A2NB45 (Cold agglutinin FS-1 L-chain) in Homo sapiens

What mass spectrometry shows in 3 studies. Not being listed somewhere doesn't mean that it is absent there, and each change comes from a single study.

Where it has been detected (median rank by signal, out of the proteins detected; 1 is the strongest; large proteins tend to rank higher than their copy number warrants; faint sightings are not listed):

* mitral valve | no. 270 of 780 (1 study)
* craniopharyngioma | no. 3400 of 5300 (1 study)

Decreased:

* severe vs mild COVID-19 [extracellular vesicles isolated from human blood plasma]: 3.9× (n=8)